Guanylate binding protein 11 (Gbp11) in Mus musculus [A9YVJ5]

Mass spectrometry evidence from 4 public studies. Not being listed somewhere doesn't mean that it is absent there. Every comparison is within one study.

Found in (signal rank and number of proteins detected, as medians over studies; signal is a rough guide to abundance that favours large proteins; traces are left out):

- T cells; no. 2300 of 4000 (1 study)
- splenic red pulp macrophages; no. 3200 of 6400 (1 study)
- B cells; no. 3700 of 7500 (1 study)
- liver sinusoidal endothelial cells; no. 3800 of 6500 (1 study)

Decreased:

- splenic CD23+ B cells from mice, purified and stimulated in vitro | TLR9 ligand added vs none, in wild-type B cells stimulated with anti-IgM and anti-CD40 | 1.6× (n=4)
- splenic CD23+ B cells from mice, purified and stimulated in vitro | TLR9 ligand added vs none, in Rock1 knockout B cells stimulated with anti-IgM and anti-CD40 | 1.3× (n=4)